Xenopus laevis ssb-b, Lupus La protein homolog B

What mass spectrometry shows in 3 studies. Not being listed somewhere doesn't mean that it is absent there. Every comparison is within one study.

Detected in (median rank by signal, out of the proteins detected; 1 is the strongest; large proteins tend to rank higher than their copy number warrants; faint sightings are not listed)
- oocytes: #890 of 5100 (1 study)

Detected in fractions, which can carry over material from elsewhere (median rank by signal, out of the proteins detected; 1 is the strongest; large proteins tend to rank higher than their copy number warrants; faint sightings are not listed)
- egg extract, sucrose gradient fraction: #420 of 2000 (1 study)

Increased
- UV-C irradiated DNA vs untreated DNA, in sperm chromatin re-isolated from Xenopus laevis egg extract: 2.7-fold (n=4)